## fntb-1, Protein farnesyltransferase subunit beta, Caenorhabditis elegans

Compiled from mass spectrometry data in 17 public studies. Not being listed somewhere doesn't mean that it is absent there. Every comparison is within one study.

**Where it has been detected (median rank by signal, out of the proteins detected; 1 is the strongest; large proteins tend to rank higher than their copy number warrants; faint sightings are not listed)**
embryo	#780 of 1900 (1 study)
young adult	#1700 of 4900 (1 study)
whole animal	#1800 of 5000 (3 studies, 1700 to 2300)
whole body	#2000 of 5100 (5 studies, 970 to 3200)
larva	#1800 of 3300 (1 study)
gonad	#1700 of 2500 (1 study)
whole organism	#2400 of 4800 (4 studies, 2200 to 2600)
dauer larva	#2100 of 3100 (1 study)

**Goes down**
added Sip1 vs no added chaperone — soluble fraction of lysate from non-synchronized hsp-17 deletion Caenorhabditis elegans heated at 37 °C — 2.3-fold (n=4)

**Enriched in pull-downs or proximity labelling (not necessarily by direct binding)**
Sip1 pull-down vs pre-immune serum control, at 37 °C — antiserum co-immunoprecipitations from lysate of mixed-stage Caenorhabditis elegans worms — quantified only in Sip1 37 °C (n=3)
Hsp16.2 pull-down vs pre-immune serum control, at 37 °C — antiserum co-immunoprecipitations from lysate of mixed-stage Caenorhabditis elegans worms — quantified only in Hsp16.2 37 °C (n=3)